# COL5A1 – Collagen type V alpha 1 chain in Bos taurus

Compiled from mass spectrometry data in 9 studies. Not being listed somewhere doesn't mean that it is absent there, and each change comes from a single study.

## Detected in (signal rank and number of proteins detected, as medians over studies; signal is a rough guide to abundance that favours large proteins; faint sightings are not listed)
* foodcrust  no. 34 of 230 (1 study)
* endometrial epithelial cells  no. 120 of 1700 (1 study)
* granulosa cells  no. 240 of 4100 (1 study)
* myoblasts  no. 2000 of 4800 (1 study)
* rumen epithelium  no. 2000 of 3000 (1 study)
* testis  no. 2500 of 4400 (1 study)

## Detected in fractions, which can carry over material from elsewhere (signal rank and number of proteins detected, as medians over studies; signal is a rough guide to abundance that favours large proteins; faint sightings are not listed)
* bone, hydroxylamine extract of residue  no. 3 of 290 (1 study)
* bone, guanidine HCl extract  no. 5 of 620 (1 study)
* bone, hydroxylamine extract  no. 6 of 410 (1 study)
* endometrium, decellularized extracellular matrix  no. 130 of 1900 (1 study)
* articular cartilage, culture medium  no. 67 of 470 (1 study)
* oviduct, decellularized extracellular matrix  no. 180 of 2500 (1 study)
* ovarian cortex, decellularized extracellular matrix  no. 170 of 1900 (1 study)
* ovarian medulla, decellularized extracellular matrix  no. 240 of 2200 (1 study)

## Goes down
* TNFα/IL-6/sIL-6R cytokines vs untreated — culture medium of knee articular cartilage explants from 1-2-week-old calves — 3.6x (n=3)
* dexamethasone vs untreated — culture medium of knee articular cartilage explants from 1-2-week-old calves — 2.2x (n=3)
* dexamethasone vs none, both after mechanical injury — culture medium of knee articular cartilage explants from 1-2-week-old calves — 1.9x (n=3)
* dexamethasone vs none, both with injury plus cytokines — culture medium of knee articular cartilage explants from 1-2-week-old calves — 1.5x (n=3)